## Trypsin-shaved surface proteins of Staphylococcus aureus NCTC 8325, DMSO vehicle [1-188 of 752]

Wild-type S. aureus NCTC 8325 was incubated for 75 min with DMSO vehicle. The washed intact cells were then briefly digested with trypsin so that peptides from exposed surface proteins were released. The cell-free filtrate was analysed to survey the cell surface.

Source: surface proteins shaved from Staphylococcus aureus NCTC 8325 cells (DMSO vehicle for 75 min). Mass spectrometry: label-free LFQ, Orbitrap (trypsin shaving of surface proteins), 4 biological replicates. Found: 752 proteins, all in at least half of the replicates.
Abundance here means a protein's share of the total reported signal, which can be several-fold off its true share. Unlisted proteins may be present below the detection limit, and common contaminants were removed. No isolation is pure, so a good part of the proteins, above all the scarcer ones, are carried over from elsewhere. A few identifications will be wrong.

1. isaA Probable transglycosylase IsaA [Q2FV52]: 110000 ppm
2. atl Bifunctional autolysin [Q2FZK7]: 66000 ppm
3. tuf Elongation factor Tu [Q2G0N0]: 43000 ppm
4. ssaA2 Staphylococcal secretory antigen ssaA2 [Q2G2J2]: 35000 ppm
5. sbi Immunoglobulin-binding protein Sbi [Q2FVK5]: 25000 ppm
6. fda Fructose-bisphosphate aldolase class 1 [Q2FV17]: 18000 ppm
7. rplF Large ribosomal subunit protein uL6 [Q2FW21]: 16000 ppm
8. fusA Elongation factor G [Q2G0N1]: 15000 ppm
9. pflB Formate acetyltransferase [Q2G1D8]: 14000 ppm
10. sdrD Serine-aspartate repeat-containing protein D [Q2G0L4]: 14000 ppm
11. SAOUHSC_00025 Gram-positive cocci surface proteins LPxTG domain-containing protein [Q2G253]: 13000 ppm
12. ltaS Lipoteichoic acid synthase [Q2G093]: 13000 ppm
13. SAOUHSC_02425 UPF0457 protein SAOUHSC_02425 [Q2FW79]: 11000 ppm
14. SAOUHSC_02243 Uncharacterized leukocidin-like protein 2 [Q2FWN9]: 11000 ppm
15. rplV Large ribosomal subunit protein uL22 [Q2FW11]: 10000 ppm
16. SAOUHSC_01218 Succinyl-CoA ligase [Q2FZ36]: 9200 ppm
17. dnaK Chaperone protein DnaK [Q2FXZ2]: 8700 ppm
18. tsf Elongation factor Ts [Q2FZ23]: 8300 ppm
19. SAOUHSC_01977 UPF0342 protein SAOUHSC_01977 [Q2FXA0]: 8300 ppm
20. rplE Large ribosomal subunit protein uL5 [Q2FW18]: 7700 ppm
21. tig Trigger factor [Q2FXQ6]: 7600 ppm
22. ftsZ Cell division protein FtsZ [Q2FZ89]: 7300 ppm
23. sasF Surface protein F [Q2FUW9]: 6800 ppm
24. sle1 N-acetylmuramoyl-L-alanine amidase sle1 [Q2G0U9]: 6500 ppm
25. SAOUHSC_01819 Putative universal stress protein SAOUHSC_01819 [Q2FXL6]: 6300 ppm
26. SAOUHSC_01041 Pyruvate dehydrogenase complex, E1 component, pyruvate dehydrogenase beta subunit, putative [Q2G2A5]: 6100 ppm
27. ackA Acetate kinase [Q2FXL5]: 6000 ppm
28. rpoC DNA-directed RNA polymerase subunit beta' [Q2G0N5]: 5700 ppm
29. glpD Aerobic glycerol-3-phosphate dehydrogenase [Q2FYZ4]: 5600 ppm
30. cshA DEAD-box ATP-dependent RNA helicase CshA [Q2FWH5]: 5600 ppm
31. rplJ Large ribosomal subunit protein uL10 [Q2G0N9]: 5400 ppm
32. rplO Large ribosomal subunit protein uL15 [P0A0F8]: 5400 ppm
33. rplA Large ribosomal subunit protein uL1 [Q2G0P0]: 5300 ppm
34. rplC Large ribosomal subunit protein uL3 [Q2FW06]: 5300 ppm
35. pdp Pyrimidine-nucleoside phosphorylase [Q2FWC1]: 5300 ppm
36. clpC ATP-dependent Clp protease ATP-binding subunit ClpC [Q2G0P5]: 5100 ppm
37. rocA 1-pyrroline-5-carboxylate dehydrogenase [Q2FV67]: 5000 ppm
38. SAOUHSC_02978 Phage infection protein, putative [Q2G221]: 4900 ppm
39. SAOUHSC_01467 Penicillin-binding protein 2 [Q2FYI0]: 4900 ppm
40. SAOUHSC_00532 Putative pyridoxal phosphate-dependent acyltransferase [Q2G0M8]: 4900 ppm
41. SAOUHSC_01199 3-oxoacyl-(Acyl-carrier-protein) reductase, putative [Q2FZ53]: 4800 ppm
42. SAOUHSC_00204 Globin domain protein [Q2G2P2]: 4800 ppm
43. mqo Probable malate:quinone oxidoreductase [Q2FV16]: 4800 ppm
44. rplL Large ribosomal subunit protein bL12 [P48860]: 4700 ppm
45. fhs Formate--tetrahydrofolate ligase [Q2G296]: 4700 ppm
46. rpsE Small ribosomal subunit protein uS5 [Q2FW23]: 4600 ppm
47. SAOUHSC_01838 Serine protease HtrA-like [Q2FXJ6]: 4500 ppm
48. rplB Large ribosomal subunit protein uL2 [P60430]: 4400 ppm
49. eno Enolase [Q2G028]: 4300 ppm
50. sasG Surface protein G [Q2G2B2]: 4300 ppm
51. rpsG Small ribosomal subunit protein uS7 [P48940]: 4300 ppm
52. SAOUHSC_01043 Dihydrolipoyl dehydrogenase [Q2G2A3]: 4200 ppm
53. ldh1 L-lactate dehydrogenase 1 [Q2G218]: 4200 ppm
54. SAOUHSC_02802 Fibronectin binding protein B, putative [Q2G1T5]: 4200 ppm
55. SAOUHSC_00371 General stress protein 17M-like domain-containing protein [Q2G0Z0]: 4100 ppm
56. rpsC Small ribosomal subunit protein uS3 [Q2FW12]: 4100 ppm
57. rplK Large ribosomal subunit protein uL11 [P0A0F4]: 4000 ppm
58. SAOUHSC_00921 3-oxoacyl-[acyl-carrier-protein] synthase 2 [Q2FZR9]: 4000 ppm
59. SAOUHSC_01490 DNA-binding protein HU, putative [Q2FYG2]: 3900 ppm
60. SAOUHSC_02241 Uncharacterized leukocidin-like protein 1 [Q2FWP0]: 3900 ppm
61. SAOUHSC_02577 Putative 2-hydroxyacid dehydrogenase SAOUHSC_02577 [Q2FVW4]: 3800 ppm
62. pyk Pyruvate kinase [Q2FXM9]: 3700 ppm
63. infB Translation initiation factor IF-2 [Q2G2D0]: 3600 ppm
64. rpsF Small ribosomal subunit protein bS6 [Q2G113]: 3500 ppm
65. glmS Glutamine--fructose-6-phosphate aminotransferase [isomerizing] [Q2FWA0]: 3400 ppm
66. SAOUHSC_01040 Pyruvate dehydrogenase complex, E1 component, alpha subunit, putative [Q2FZG4]: 3400 ppm
67. ssaA Staphylococcal secretory antigen SsaA [Q2FV55]: 3400 ppm
68. gcvT Aminomethyltransferase [Q2FY33]: 3400 ppm
69. emp Extracellular matrix protein-binding protein emp [Q2G012]: 3200 ppm
70. folD Bifunctional protein FolD [Q2FZJ6]: 3200 ppm
71. rpsS Small ribosomal subunit protein uS19 [Q2FW10]: 3100 ppm
72. proS Proline--tRNA ligase [Q2G1Z4]: 3100 ppm
73. upp Uracil phosphoribosyltransferase [Q2FWE6]: 3000 ppm
74. atpD ATP synthase subunit beta [Q2FWF0]: 3000 ppm
75. rpsO Small ribosomal subunit protein uS15 [Q2G2Q1]: 3000 ppm
76. SAOUHSC_01332 CAP domain-containing protein [Q2FYU2]: 3000 ppm
77. SAOUHSC_00284 5-nucleotidase, lipoprotein e(P4) family [Q2G170]: 3000 ppm
78. groEL Chaperonin GroEL [Q2FWN4]: 2900 ppm
79. SAOUHSC_01064 Pyruvate carboxylase [Q2G2C1]: 2800 ppm
80. SAOUHSC_01794 Glyceraldehyde-3-phosphate dehydrogenase [Q2FXP2]: 2800 ppm
81. aldA Putative aldehyde dehydrogenase AldA [Q2G1J0]: 2800 ppm
82. gcvPA Probable glycine dehydrogenase (decarboxylating) subunit 1 [Q2FY34]: 2800 ppm
83. hpf Ribosome hibernation promotion factor [Q2G055]: 2800 ppm
84. rpmA Large ribosomal subunit protein bL27 [Q2FXT0]: 2700 ppm
85. SAOUHSC_02979 N-acetylmuramoyl-L-alanine amidase domain-containing protein SAOUHSC_02979 [Q2G222]: 2600 ppm
86. greA Transcription elongation factor GreA [Q2FXW7]: 2600 ppm
87. adh Alcohol dehydrogenase [Q2G0G1]: 2600 ppm
88. rpsL Small ribosomal subunit protein uS12 [P0A0H0]: 2500 ppm
89. SAOUHSC_01974 YhaN AAA domain-containing protein [Q2G2S8]: 2500 ppm
90. sdrC Serine-aspartate repeat-containing protein C [Q2G0L5]: 2400 ppm
91. rplQ Large ribosomal subunit protein bL17 [Q2FW33]: 2400 ppm
92. fnbA Fibronectin-binding protein A [P14738]: 2400 ppm
93. sucC Succinate--CoA ligase [ADP-forming] subunit beta [Q2FZ37]: 2300 ppm
94. sceD Probable transglycosylase SceD [Q2FWF8]: 2300 ppm
95. SAOUHSC_01337 Transketolase [Q2FYT8]: 2300 ppm
96. rplY 50S ribosomal protein L25 [Q2G0S0]: 2300 ppm
97. rpsB Small ribosomal subunit protein uS2 [Q2FZ25]: 2300 ppm
98. cspA Cold shock protein CspA [Q2FYN2]: 2200 ppm
99. rpoB DNA-directed RNA polymerase subunit beta [P47768]: 2200 ppm
100. deoC Deoxyribose-phosphate aldolase [Q2FWB9]: 2200 ppm
101. rpsP Small ribosomal subunit protein bS16 [Q2FZ45]: 2200 ppm
102. rpsH Small ribosomal subunit protein uS8 [Q2FW20]: 2200 ppm
103. esaA Type VII secretion system accessory factor EsaA [Q2G188]: 2100 ppm
104. SAOUHSC_01042 Dihydrolipoamide S-acetyltransferase component of pyruvate dehydrogenase complex E2, putative [Q2G2A4]: 2100 ppm
105. rplM Large ribosomal subunit protein uL13 [Q2FW38]: 2100 ppm
106. betA Oxygen-dependent choline dehydrogenase [Q2FV11]: 2000 ppm
107. ezrA Septation ring formation regulator EzrA [Q2FXK8]: 2000 ppm
108. gatB Aspartyl/glutamyl-tRNA(Asn/Gln) amidotransferase subunit B [Q2FWZ0]: 2000 ppm
109. SAOUHSC_02366 Fructose-bisphosphate aldolase [Q2FWD3]: 2000 ppm
110. grpE Protein GrpE [Q2FXZ1]: 2000 ppm
111. rplI Large ribosomal subunit protein bL9 [Q2G2T3]: 1900 ppm
112. rplX Large ribosomal subunit protein uL24 [Q2FW17]: 1900 ppm
113. glyQS Glycine--tRNA ligase [Q2FY08]: 1800 ppm
114. SAOUHSC_01814 UspA domain-containing protein [Q2FXM1]: 1800 ppm
115. pckA Phosphoenolpyruvate carboxykinase (ATP) [Q2G1W2]: 1800 ppm
116. lysS Lysine--tRNA ligase [Q2G0Q3]: 1800 ppm
117. ileS Isoleucine--tRNA ligase [Q2FZ82]: 1800 ppm
118. guaB Inosine-5'-monophosphate dehydrogenase [Q2G0Y7]: 1800 ppm
119. rplU Large ribosomal subunit protein bL21 [Q2FXS8]: 1800 ppm
120. SAOUHSC_00574 Phosphate acetyltransferase [Q2G0J0]: 1800 ppm
121. srtA Sortase A [Q2FV99]: 1700 ppm
122. tdcB L-threonine dehydratase catabolic TdcB [Q2FYJ3]: 1700 ppm
123. rpsI Small ribosomal subunit protein uS9 [Q2FW39]: 1700 ppm
124. fabI Enoyl-[acyl-carrier-protein] reductase [NADPH] FabI [Q2FZQ3]: 1700 ppm
125. fabH Beta-ketoacyl-[acyl-carrier-protein] synthase III [Q2FZS0]: 1700 ppm
126. SAOUHSC_02860 HMG-CoA synthase, putative [Q2FV76]: 1700 ppm
127. rocD Ornithine aminotransferase [Q2FZU6]: 1700 ppm
128. clpL ATP-dependent Clp protease ATP-binding subunit ClpL [Q2FV74]: 1600 ppm
129. SAOUHSC_00795 Glyceraldehyde-3-phosphate dehydrogenase [Q2G032]: 1600 ppm
130. pyrG CTP synthase [Q2FWD1]: 1600 ppm
131. SAOUHSC_00893 FMN oxidoreductase, putative [Q2FZU7]: 1600 ppm
132. infA Translation initiation factor IF-1 [Q2FW28]: 1600 ppm
133. SAOUHSC_01867 D-alanine aminotransferase [Q2FXI0]: 1600 ppm
134. SAOUHSC_01493 30S ribosomal protein S1, putative [Q2FYF9]: 1600 ppm
135. gcvPB Probable glycine dehydrogenase (decarboxylating) subunit 2 [Q2FY35]: 1600 ppm
136. clfB Clumping factor B [Q2FUY2]: 1500 ppm
137. atpA ATP synthase subunit alpha [Q2FWE8]: 1500 ppm
138. SAOUHSC_01193 Uncharacterized protein SAOUHSC_01193 [Q2FZ58]: 1400 ppm
139. gatA Glutamyl-tRNA(Gln) amidotransferase subunit A [Q2FWY9]: 1400 ppm
140. fumC Fumarate hydratase class II [Q2FX94]: 1400 ppm
141. SAOUHSC_01163 Pseudouridine synthase [Q2FZ78]: 1400 ppm
142. SAOUHSC_01104 Succinate dehydrogenase, flavoprotein chain TC0881, putative [Q2FZC8]: 1300 ppm
143. rplD Large ribosomal subunit protein uL4 [Q2FW07]: 1300 ppm
144. floA Flotillin-like protein FloA [Q2FXZ9]: 1300 ppm
145. SAOUHSC_00153 Indolepyruvate decarboxylase, putative [Q2G1H0]: 1300 ppm
146. SAOUHSC_00891 Putative peptidyl-prolyl cis-trans isomerase [Q2FZU9]: 1300 ppm
147. ahpC Alkyl hydroperoxide reductase C [P0A0B7]: 1300 ppm
148. atpF ATP synthase subunit b [Q2G2F8]: 1300 ppm
149. pdxS Pyridoxal 5'-phosphate synthase subunit PdxS [Q2G0Q1]: 1300 ppm
150. obg GTPase Obg [Q2FXT1]: 1200 ppm
151. gltX Glutamate--tRNA ligase [Q2G241]: 1200 ppm
152. argS Arginine--tRNA ligase [Q2G0F8]: 1200 ppm
153. ychF Ribosome-binding ATPase YchF [Q2G115]: 1200 ppm
154. infC Translation initiation factor IF-3 [Q2FXP9]: 1200 ppm
155. SAOUHSC_00749 Fe/B12 periplasmic-binding domain-containing protein [Q2G071]: 1100 ppm
156. rpoA DNA-directed RNA polymerase subunit alpha [Q2FW32]: 1100 ppm
157. odhA 2-oxoglutarate dehydrogenase E1 component [Q2FYM1]: 1100 ppm
158. prs Ribose-phosphate pyrophosphokinase [Q2G0S2]: 1100 ppm
159. plsX Phosphate acyltransferase [Q2FZ55]: 1100 ppm
160. der GTPase Der [Q2FYG0]: 1100 ppm
161. ppaC Probable manganese-dependent inorganic pyrophosphatase [Q2FWY1]: 1100 ppm
162. cshB DEAD-box ATP-dependent RNA helicase CshB [Q2FY15]: 1100 ppm
163. SAOUHSC_00878 Type II NADH:quinone oxidoreductase [Q2FZV7]: 1100 ppm
164. parE DNA topoisomerase 4 subunit B [Q2FYS5]: 1100 ppm
165. SAOUHSC_00742 Ribonucleoside-diphosphate reductase [Q2G078]: 1100 ppm
166. SAOUHSC_01347 Aconitate hydratase 1 [Q2FYS9]: 1100 ppm
167. rpsT Small ribosomal subunit protein bS20 [Q2FXY6]: 1000 ppm
168. adk Adenylate kinase [Q2FW27]: 1000 ppm
169. odhB Dihydrolipoyllysine-residue succinyltransferase component of 2-oxoglutarate dehydrogenase complex [Q2FYM2]: 1000 ppm
170. SAOUHSC_00873 NIF system FeS cluster assembly NifU C-terminal domain-containing protein [Q2FZW2]: 1000 ppm
171. ffh Signal recognition particle protein [Q2FZ46]: 990 ppm
172. thrS Threonine--tRNA ligase [Q2FXP7]: 980 ppm
173. SAOUHSC_02909 Dihydroorotate dehydrogenase [Q2FV30]: 960 ppm
174. SAOUHSC_02830 D-lactate dehydrogenase, putative [Q2FVA3]: 930 ppm
175. ald2 Alanine dehydrogenase 2 [Q2FXL7]: 920 ppm
176. asnS Asparagine--tRNA ligase [Q2FYH6]: 920 ppm
177. SAOUHSC_01810 NADP-dependent malic enzyme, putative [Q2FXM5]: 920 ppm
178. frr Ribosome-recycling factor [Q2FZ21]: 910 ppm
179. prfA Peptide chain release factor 1 [Q2FWE0]: 860 ppm
180. SAOUHSC_00847 ABC transporter, ATP-binding protein, putative [Q2FZY7]: 860 ppm
181. rpsK Small ribosomal subunit protein uS11 [Q2FW31]: 830 ppm
182. SAOUHSC_00094 Uncharacterized protein SAOUHSC_00094 [Q2G260]: 820 ppm
183. SAOUHSC_00897 GP-PDE domain-containing protein [Q2FZU3]: 810 ppm
184. sigA RNA polymerase sigma factor SigA [P0A0J0]: 810 ppm
185. qoxA Probable quinol oxidase subunit 2 [Q2FZJ9]: 810 ppm
186. deoD Purine nucleoside phosphorylase DeoD-type [Q2FWB8]: 800 ppm
187. hutI Imidazolonepropionase [Q2FVT6]: 800 ppm
188. pnp Polyribonucleotide nucleotidyltransferase [Q2FZ20]: 790 ppm

Surface and cell-wall proteins such as IsaA, the autolysin Atl, Sbi, SdrD, SasF and SasG are prominent, together with the amidase Sle1. Many cytoplasmic proteins, including elongation factors and numerous ribosomal proteins, are also recovered. This is usual for surface shaving, because some cells lyse and some cytoplasmic proteins associate with the bacterial surface.